# Rattus norvegicus C5ar1 – C5a anaphylatoxin chemotactic receptor 1 [P97520]

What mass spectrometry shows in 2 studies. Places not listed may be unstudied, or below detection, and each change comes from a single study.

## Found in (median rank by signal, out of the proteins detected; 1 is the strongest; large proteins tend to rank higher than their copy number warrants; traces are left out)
- biotube graft	#800 of 1600 (1 study)

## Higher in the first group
- lung tissue of rats | 3 h after oleic acid vs before treatment | 2.6x (n=3)
- lung tissue of rats | 6 h after oleic acid vs before treatment | 1.8x (n=3)